## neutral alpha-glucosidase AB isoform X1, partial (XP_040512883.1) in Gallus gallus

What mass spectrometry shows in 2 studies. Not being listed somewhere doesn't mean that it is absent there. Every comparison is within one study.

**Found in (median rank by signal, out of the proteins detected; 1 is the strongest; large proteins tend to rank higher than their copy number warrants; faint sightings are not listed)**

• DF-1 cells	no. 560 of 2800 (1 study)
• DF-1 cells (Gallus gallus with Infectious bursal disease virus)	no. 600 of 2900 (1 study)
• upper beak epithelium	no. 1000 of 1500 (1 study)